GALNT2 – Polypeptide N-acetylgalactosaminyltransferase in Gallus gallus [A0A3Q2UB17]

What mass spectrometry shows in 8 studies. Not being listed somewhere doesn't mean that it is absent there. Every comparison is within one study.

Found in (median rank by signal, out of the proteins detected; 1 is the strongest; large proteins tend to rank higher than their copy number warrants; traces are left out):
bursa of Fabricius (Gallus gallus with Reticuloendotheliosis virus)  #1300 of 5600 (1 study)
embryonic fibroblasts  #1300 of 2300 (1 study)
chondrogenic micromass culture  #2300 of 5900 (1 study)
brain  #3100 of 6300 (1 study)
midbrain  #3300 of 5800 (1 study)
DT40 cells  #3700 of 6100 (1 study)
liver  #3500 of 5300 (1 study)

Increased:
day 15 vs day 1 of chondrogenic culture [chondrogenic micromass cultures from chicken embryonic limb bud chondroprogenitor cells]: 2.1-fold (n=3)
day 6 vs day 1 of chondrogenic culture [chondrogenic micromass cultures from chicken embryonic limb bud chondroprogenitor cells]: 1.6-fold (n=3)

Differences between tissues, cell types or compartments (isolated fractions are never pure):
migrasomes (collagen) vs cell body [Gallus gallus embryo cells]: 3-fold higher (n=3)